== Regenerated femoral callus versus contralateral bone in type 2 diabetic Lepr-/- rats at 42 days ==

Lepr-/- LundMetS rats, a model of obesity-linked type 2 diabetes, received a critical-sized femoral defect treated with a polycaprolactone scaffold. Six weeks after surgery, the regenerated tissue with its scaffold was compared with intact bone from the opposite femur of the same animals. Both acid-soluble and acid-insoluble protein fractions contributed to the measurement.

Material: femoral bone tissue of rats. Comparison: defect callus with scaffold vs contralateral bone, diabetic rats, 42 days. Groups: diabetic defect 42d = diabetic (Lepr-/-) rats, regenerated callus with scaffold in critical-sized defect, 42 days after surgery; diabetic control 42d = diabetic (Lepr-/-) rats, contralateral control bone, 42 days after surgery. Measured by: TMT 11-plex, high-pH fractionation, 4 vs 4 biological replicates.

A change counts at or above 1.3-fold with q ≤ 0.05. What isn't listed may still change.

Of 3905 proteins compared, 5 were higher and 4 lower in “diabetic defect 42d” than in “diabetic control 42d”.

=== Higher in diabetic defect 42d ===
gene,protein,fold,replicates_agreeing
Mt3,Metallothionein-3,6.5x,4/4
Pawr,PRKC apoptosis WT1 regulator protein,2.8x,4/4
Sod2,"Superoxide dismutase [Mn], mitochondrial",2.6x,4/4
Col14a1,Collagen alpha-1(XIV) chain,2.6x,4/4
Fbln2,Fibulin-2,2.2x,4/4

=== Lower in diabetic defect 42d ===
symbol,description,fold,replicates_agreeing
Tubgcp2,Gamma-tubulin complex component,3.1x,4/4
Mmrn1,Multimerin-1,3x,4/4
Matn1,Matrilin-1,2.8x,4/4
Epx,Eosinophil peroxidase,2.6x,4/4

Metallothionein-3 rises most strongly in the callus, together with Sod2 and the matrix proteins collagen XIV and fibulin-2. Multimerin-1 and eosinophil peroxidase, which come from platelets and eosinophils, are lower in the callus. These probably reflect the bone marrow carried by the intact contralateral bone.